Title: Glycine max Phosphatase PP2A regulatory subunit A/Splicing factor 3B subunit 1-like HEAT repeat domain-containing protein (LOC100781098)

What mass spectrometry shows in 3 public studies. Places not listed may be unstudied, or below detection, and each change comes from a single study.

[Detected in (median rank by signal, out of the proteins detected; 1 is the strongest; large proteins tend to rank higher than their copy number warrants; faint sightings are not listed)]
  root [rank 390 of 5500 (1 study)]
  alternative protein food [rank 2800 of 4300 (1 study)]
  leaf [rank 3600 of 7200 (1 study)]